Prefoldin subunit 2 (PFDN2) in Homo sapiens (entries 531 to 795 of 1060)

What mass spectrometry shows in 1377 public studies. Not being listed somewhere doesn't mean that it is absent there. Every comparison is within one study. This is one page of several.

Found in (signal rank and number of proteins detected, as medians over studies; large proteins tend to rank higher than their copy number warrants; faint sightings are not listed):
retina  no. 1300 of 4100 (2 studies, 1300 to 1400)
kidney tubular epithelial cells  no. 2000 of 9200 (1 study)
anus  no. 1100 of 2600 (1 study)
NCI-H292 cells  no. 940 of 2000 (1 study)
high-grade glioma  no. 1200 of 3500 (2 studies, 940 to 1500)
cancer-associated fibroblasts  no. 1700 of 6700 (2 studies, 1600 to 1800)
CD8+ T cells  no. 1100 of 2800 (2 studies, 940 to 1300)
HCA2 fibroblasts  no. 930 of 2000 (1 study)
BT-549 cells  no. 1600 of 5900 (4 studies, 720 to 1900)
left ventricle  no. 1500 of 5000 (5 studies, 1100 to 4000)
H1792 cells  no. 1100 of 2900 (1 study)
liver metastasis  no. 1800 of 7000 (1 study)
transplanted colon organoids  no. 1400 of 4700 (1 study)
THP-1 cells (Homo sapiens with Semliki Forest virus)  no. 1500 of 4900 (1 study)
bone marrow mesenchymal stromal cells  no. 1500 of 4800 (2 studies, 1400 to 1500)
ALL-SIL cells  no. 1200 of 3300 (1 study)
CD8+ CAR-T cells  no. 1700 of 6400 (1 study)
peripheral blood mononuclear cells  no. 1700 of 6100 (4 studies, 770 to 2200)
ML-2 cells  no. 1600 of 5800 (1 study)
RERF-LC-KJ cells  no. 1200 of 3300 (1 study)
maternal-fetal contact region  no. 740 of 1200 (1 study)
A-498 cells  no. 1600 of 5300 (2 studies, 980 to 2100)
pancreatic duct-like organoids  no. 1500 of 5200 (2 studies, 1300 to 1700)
pluripotent stem cells  no. 1600 of 5600 (1 study)
Hs 578T cells  no. 1600 of 5800 (1 study)
gingival crevicular fluid (Homo sapiens with microbial community)  no. 1100 of 2500 (1 study)
tear fluid  no. 1200 of 3000 (5 studies, 630 to 1500)
KBM-7 cells  no. 1900 of 7500 (1 study)
urothelial tumoroids  no. 1300 of 3800 (1 study)
colorectal tumor  no. 1500 of 5100 (4 studies, 1100 to 1800)
perirhinal cortex  no. 1500 of 4900 (1 study)
MRC-5 cells (Homo sapiens with Simian adenovirus Y25 with Severe acute respiratory syndrome coronavirus 2)  no. 1700 of 5900 (1 study)
LGG275 astrocytoma cells  no. 1600 of 5300 (1 study)
peripheral blood leukocytes  no. 1400 of 4100 (1 study)
HMC3 cells  no. 2000 of 8100 (2 studies, 1600 to 2300)
3D intestinal model  no. 730 of 1100 (1 study)
pancreatic neuroendocrine neoplasm  no. 1900 of 7000 (1 study)
monocyte-derived macrophages  no. 1500 of 4300 (9 studies, middle half 1000 to 2000)
trigeminal ganglion  no. 1100 of 2300 (1 study)
TEX cells  no. 1800 of 6800 (1 study)
HPAC cells  no. 1100 of 2400 (3 studies, 1000 to 1900)
aortic valve  no. 1400 of 3800 (1 study)
glioblastoma tumor  no. 1300 of 3100 (1 study)
SiHa cells  no. 850 of 1400 (1 study)
HFF-1 cells  no. 1500 of 4700 (4 studies, 800 to 2000)
skull bone marrow  no. 1500 of 4300 (1 study)
cerebellum  no. 1400 of 3700 (5 studies, 960 to 2200)
ovarian clear cell carcinoma cells  no. 1800 of 6100 (1 study)
cortical organoids  no. 1600 of 4900 (4 studies, 570 to 2200)
A549 cells (Homo sapiens with Influenza A virus)  no. 1900 of 7100 (4 studies, 1200 to 2000)
OV231 cells  no. 1900 of 7200 (1 study)
intestinal organoid monolayers (Homo sapiens with microbial community)  no. 1800 of 6300 (1 study)
organotypic epidermis  no. 1900 of 6700 (1 study)
HEK293A cells  no. 1500 of 4400 (1 study)
MCF7 and T47D cells  no. 2000 of 7400 (1 study)
Huh7 cells (Homo sapiens with Dengue virus)  no. 980 of 1800 (1 study)
glioblastoma primary cells  no. 1300 of 3200 (1 study)
OMM2.3 cells  no. 1300 of 3300 (1 study)
skin-derived mast cells  no. 1500 of 4100 (1 study)
platelets  no. 1300 of 3300 (6 studies, 860 to 1800)
liver spheroids  no. 1800 of 5900 (1 study)
bone marrow plasma cells  no. 1600 of 4900 (2 studies, 1600 to 1700)
iPSC-derived neurons  no. 1900 of 6800 (6 studies, 690 to 3200)
pancreatic tumor  no. 1700 of 5100 (4 studies, 1500 to 2200)
MEL202 R625G-DEG cells  no. 2100 of 7900 (1 study)
synovial membrane  no. 1900 of 7000 (1 study)
hepatic stellate cells  no. 1900 of 6400 (1 study)
differentiated neurons  no. 1300 of 3200 (1 study)
bone marrow  no. 1500 of 3800 (2 studies, 1200 to 1700)
WM-266-4 cells  no. 1200 of 2500 (1 study)
podocytes  no. 1200 of 2700 (2 studies, 830 to 1600)
brain  no. 1600 of 4500 (4 studies, 570 to 2400)
endometrial stromal cells  no. 840 of 1300 (1 study)
MUTZ-3 cells  no. 1500 of 4200 (1 study)
RD cells (Homo sapiens with Enterovirus A71)  no. 1200 of 2600 (1 study)
SW1990 cells  no. 2000 of 7000 (1 study)
blood neutrophils  no. 1500 of 3900 (8 studies, middle half 1300 to 1800)
tumor  no. 1900 of 6200 (1 study)
peripheral blood leukemia cells  no. 1800 of 5600 (3 studies, 1700 to 2000)
internal thoracic artery endothelial cells  no. 1300 of 3000 (1 study)
LNCaP-abl cells  no. 1000 of 1900 (1 study)
CHLA-266 cells  no. 1300 of 2700 (1 study)
epidermis  no. 1200 of 2600 (1 study)
CD3+ T cells  no. 1400 of 3100 (1 study)
HepAD38 cells  no. 1600 of 4400 (1 study)
amnion  no. 1100 of 2100 (1 study)
spleen  no. 1400 of 3200 (1 study)
iPSC-derived cortical neurons  no. 1800 of 5500 (2 studies, 730 to 2900)
bile duct  no. 1700 of 4600 (1 study)
Burkitt lymphoma tumor  no. 1700 of 4900 (1 study)
T2 cells  no. 1700 of 4700 (1 study)
ventricular zone  no. 1300 of 2600 (1 study)
naive T cells  no. 1800 of 5400 (1 study)
regulatory T cells  no. 1400 of 3100 (1 study)
92-1 cells  no. 1300 of 2900 (1 study)
left atrial appendage  no. 1200 of 2200 (1 study)
skeletal muscle myotubes  no. 1500 of 3400 (2 studies, 940 to 2000)
lung  no. 1400 of 3100 (9 studies, middle half 1200 to 1600)
colorectal adenoma  no. 1800 of 5200 (2 studies, 1000 to 2600)
femoral artery  no. 1500 of 3600 (1 study)
vertebra bone marrow  no. 1900 of 5400 (1 study)
enteroids  no. 2000 of 6300 (1 study)
ovarian carcinoma  no. 1700 of 4400 (1 study)
mammary epithelial and breast cancer cell lines  no. 1700 of 4300 (1 study)
colon  no. 1700 of 4400 (6 studies, 700 to 2000)
epidermal keratinocytes  no. 1300 of 2600 (2 studies, 900 to 1700)
conventional CD4+ T cells  no. 1400 of 3000 (1 study)
exocrine pancreas parenchyma  no. 2000 of 5900 (1 study)
exocrine pancreas  no. 1900 of 5800 (2 studies, 1300 to 2600)
honeycomb cyst airway  no. 1500 of 3500 (1 study)
SU.86.86 cells  no. 2300 of 7900 (1 study)
memory T cells  no. 1900 of 5500 (1 study)
entorhinal cortex  no. 1800 of 4800 (1 study)
oocytes  no. 1100 of 1900 (1 study)
skin mast cells  no. 1400 of 2900 (1 study)
iPS cells  no. 1600 of 3800 (4 studies, 650 to 2200)
nasal secretions  no. 970 of 1400 (1 study)
A549 cells (Homo sapiens with Human adenovirus C serotype 5)  no. 1900 of 5600 (1 study)
skeletal muscle fibers  no. 1200 of 2000 (2 studies, 1000 to 1300)
umbilical cord blood  no. 1200 of 2200 (1 study)
olfactory bulb  no. 1400 of 2700 (1 study)
iPSC-derived microglia  no. 2100 of 6700 (2 studies, 1900 to 2400)
visceral adipose tissue  no. 1000 of 1600 (1 study)
soleus muscle  no. 1800 of 4700 (2 studies, 1400 to 2100)
skeletal muscle  no. 1300 of 2600 (10 studies, middle half 1000 to 1700)
urinary bladder  no. 1800 of 4600 (1 study)
jejunal mucosa  no. 2100 of 6400 (1 study)
HSC-6 cells  no. 1500 of 3200 (1 study)
primary hepatocytes  no. 1900 of 5400 (2 studies, 1300 to 2600)
thymus  no. 1500 of 3100 (1 study)
CHME3 cells  no. 1600 of 3800 (1 study)
placental villi (Homo sapiens with Zika virus)  no. 1500 of 3200 (1 study)
adipose tissue mast cells  no. 1400 of 3000 (1 study)
iris  no. 1400 of 2800 (1 study)
myotubes  no. 1300 of 2500 (3 studies, 730 to 1600)
UPMD2 cells  no. 1500 of 3200 (1 study)
MKN cells  no. 1300 of 2200 (1 study)
CD34+ bone marrow cells  no. 1700 of 4100 (1 study)
Ishikawa cells  no. 2200 of 6800 (1 study)
iPSC-derived retinal pigment epithelium  no. 2400 of 7600 (1 study)
retinal pigment epithelium  no. 2300 of 7100 (1 study)
monocyte-derived dendritic cells  no. 1300 of 2100 (1 study)
air-liquid interface bronchial epithelial cultures (Homo sapiens with Rhinovirus C)  no. 1200 of 1900 (1 study)
HFFF2 cells (Homo sapiens with Human betaherpesvirus 5)  no. 2300 of 6800 (1 study)
trophectoderm stem cells  no. 1500 of 3000 (1 study)
glomerulus  no. 1500 of 2900 (2 studies, 1300 to 1700)
2102Ep cells  no. 1600 of 3200 (1 study)
pancreatic stellate cells  no. 1400 of 2600 (2 studies, 640 to 2200)
thyroid gland  no. 1800 of 4100 (2 studies, 1100 to 2500)
rectal cancer  no. 1800 of 4000 (1 study)
metastatic tumor  no. 1300 of 2100 (1 study)
pericytes  no. 2200 of 6500 (1 study)
prostate  no. 1400 of 2500 (3 studies, 970 to 2700)
Patu-T cells  no. 1500 of 2800 (1 study)
kidney cortex  no. 2200 of 6200 (1 study)
infrarenal aorta  no. 1400 of 2300 (1 study)
thyroid  no. 1300 of 2200 (1 study)
dermis  no. 1400 of 2500 (2 studies, 1000 to 1900)
carotid atherosclerotic plaque  no. 1600 of 3000 (2 studies, 1100 to 2100)
pancreas  no. 1700 of 3600 (6 studies, 1200 to 2100)
cervical squamous cell carcinoma cells  no. 2300 of 6300 (1 study)
surgical drain fluid  no. 1200 of 1700 (1 study)
epithelium overlying fibroblastic foci  no. 1400 of 2500 (1 study)
bladder cancer cell lines  no. 2000 of 4900 (1 study)
lung tumor  no. 2000 of 4700 (5 studies, 1300 to 3200)
cardiac fibroblasts  no. 1600 of 3200 (2 studies, 1600 to 1700)
glioblastoma stem cells  no. 1700 of 3400 (1 study)
middle temporal gyrus  no. 1700 of 3200 (1 study)
lymphoblastoid cells  no. 1800 of 3600 (2 studies, 1700 to 1800)
HFFF2 cells  no. 2400 of 6700 (1 study)
ACH-3P cells  no. 1500 of 2600 (1 study)
brainstem  no. 1900 of 4000 (1 study)
OKF6/TERT1 cells  no. 1900 of 4100 (1 study)
OCI-Ly1 cells  no. 2600 of 7900 (1 study)
sensorimotor cortex  no. 1700 of 3200 (1 study)
type 1 skeletal muscle fibers  no. 1300 of 1900 (1 study)
amniotic fluid cells  no. 1500 of 2700 (1 study)
Huh7 cells (Homo sapiens with MERS coronavirus)  no. 2400 of 6900 (1 study)
foreskin fibroblasts  no. 1600 of 3000 (3 studies, 1500 to 2000)
skin  no. 1800 of 3600 (8 studies, middle half 1500 to 1900)
THP-1 macrophages (Homo sapiens with Vaccinia virus)  no. 2500 of 7200 (1 study)
bone marrow stromal cells  no. 1600 of 2800 (2 studies, 750 to 2400)
differentiated neural progenitor cells  no. 2300 of 5900 (1 study)
intestinal epithelial cell monolayers  no. 2200 of 5500 (1 study)
stem cell-derived cerebral organoids  no. 2200 of 5600 (1 study)
PEO1 cells  no. 2400 of 6300 (1 study)
induced hepatocytes  no. 2300 of 5900 (1 study)
K029A cells  no. 2500 of 6600 (1 study)
esophageal epithelium  no. 1500 of 2500 (1 study)
premotor cortex  no. 1800 of 3700 (1 study)
hippocampal graft (Homo sapiens with Mus musculus)  no. 2700 of 7600 (1 study)
SGBS preadipocytes  no. 1600 of 2600 (1 study)
circulating osteoprogenitor cells  no. 1600 of 2900 (1 study)
peripheral blood AML blasts  no. 2300 of 5500 (1 study)
endothelial cells  no. 2000 of 4300 (1 study)
SCC-25 cells  no. 1800 of 3300 (1 study)
temporal cortex  no. 2200 of 4800 (2 studies, 1900 to 2400)
colon mucosa  no. 2100 of 4600 (2 studies, 1900 to 2300)
pancreatic tumor epithelium  no. 1800 of 3200 (1 study)
jejunal enterocytes  no. 2500 of 6200 (1 study)
ascending colon  no. 1500 of 2300 (1 study)
brown adipocytes  no. 1700 of 3100 (1 study)
AML blasts  no. 2200 of 5000 (1 study)
iPSC-derived cardiac cells  no. 2600 of 6800 (1 study)
astrocytes (Homo sapiens with Severe acute respiratory syndrome coronavirus 2)  no. 2400 of 5600 (1 study)
CA1 region of hippocampus  no. 2300 of 5300 (1 study)
kidney tubules  no. 2200 of 5000 (1 study)
occipital artery  no. 2100 of 4200 (1 study)
HepaRG cells  no. 1600 of 2400 (1 study)
fibroblastic foci  no. 1700 of 2700 (1 study)
pheochromocytoma cells  no. 1900 of 3600 (1 study)
UPMM3 cells  no. 1800 of 3200 (1 study)
QH cells  no. 1900 of 3500 (1 study)
bronchial epithelial cells  no. 2000 of 3600 (2 studies, 820 to 3100)
cardiac microtissue  no. 1900 of 3300 (1 study)
HSMM-C3 cells  no. 2100 of 4100 (1 study)
low-density neutrophils  no. 1900 of 3200 (1 study)
myospheres  no. 1600 of 2500 (1 study)
BxPC-3 cells  no. 1900 of 3300 (3 studies, 790 to 1900)
neutrophils  no. 1800 of 2900 (5 studies, 250 to 2000)
paraganglioma  no. 1900 of 3500 (1 study)
liver  no. 2300 of 4800 (15 studies, middle half 1900 to 2600)
LS174T cells  no. 2300 of 4700 (2 studies, 1200 to 3400)
C3A cells  no. 2000 of 3400 (1 study)
kidney  no. 2000 of 3600 (6 studies, 1100 to 3500)
HFFF-TERT fibroblasts (Homo sapiens with Human betaherpesvirus 5)  no. 2800 of 7000 (2 studies, 2100 to 3500)
RH36 cells  no. 2200 of 4300 (1 study)
Tig120 fibroblasts  no. 2000 of 3500 (1 study)
adipocytes  no. 2100 of 3700 (2 studies, 1600 to 2500)
temporal artery  no. 2200 of 4200 (1 study)
iPSC-derived astrocytes  no. 2800 of 6900 (3 studies, 750 to 3700)
nasal epithelium ALI culture  no. 2300 of 4300 (1 study)
nasal epithelium ALI culture (Homo sapiens with Severe acute respiratory syndrome coronavirus 2)  no. 2300 of 4300 (1 study)
placental villi  no. 2000 of 3200 (1 study)
small airway  no. 1800 of 2600 (1 study)
naive pluripotent stem cells  no. 2300 of 4300 (1 study)
metastatic pancreatic ductal adenocarcinoma tumor  no. 2900 of 7000 (1 study)
right atrial appendage  no. 2200 of 3900 (1 study)
olfactory mucosa  no. 2000 of 3300 (1 study)
sperm  no. 2500 of 5000 (4 studies, 1000 to 3200)
astrocytes (Homo sapiens with Human immunodeficiency virus 1 with Severe acute respiratory syndrome coronavirus 2)  no. 2600 of 5600 (1 study)
patient-derived tumoroids  no. 2900 of 6600 (1 study)
A673 cells  no. 2700 of 5900 (2 studies, 1800 to 3700)
hepatocytes  no. 2300 of 4000 (4 studies, 1800 to 3300)
prostate tumor orthograft (Homo sapiens with Mus musculus)  no. 2000 of 3100 (1 study)
pancreatic stroma  no. 2600 of 5300 (1 study)
acute myeloid leukemia cells  no. 2400 of 4300 (1 study)
ileum  no. 2200 of 3500 (1 study)
thoracic aorta  no. 3000 of 6800 (1 study)
ABC-1 cells  no. 2100 of 3300 (1 study)
UPMM2 cells  no. 2100 of 3000 (1 study)
B cells  no. 2600 of 4900 (2 studies, 1700 to 3500)
bronchial epithelial cells (Homo sapiens with Severe acute respiratory syndrome-related coronavirus)  no. 2800 of 5400 (1 study)
stem cell-derived cardiomyocyte aggregates  no. 2400 of 4000 (1 study)
proximal tubular epithelial cells  no. 3000 of 6400 (1 study)
craniopharyngioma  no. 2800 of 5300 (1 study)
nasal mucosa  no. 2400 of 4000 (1 study)
hepatocyte spheroids  no. 2200 of 3100 (2 studies, 2100 to 2200)
HEK293T cells (Homo sapiens with Severe acute respiratory syndrome coronavirus 2)  no. 2800 of 5200 (1 study)
bronchial epithelial cells (Homo sapiens with Severe acute respiratory syndrome coronavirus 2)  no. 2900 of 5400 (1 study)
pleura  no. 2900 of 5500 (1 study)
dentate gyrus  no. 2800 of 4900 (1 study)
Panc 10.05 cells  no. 3000 of 5500 (1 study)
lung microvascular endothelial cells  no. 2800 of 4600 (1 study)
KM12L4a cells  no. 3100 of 5600 (1 study)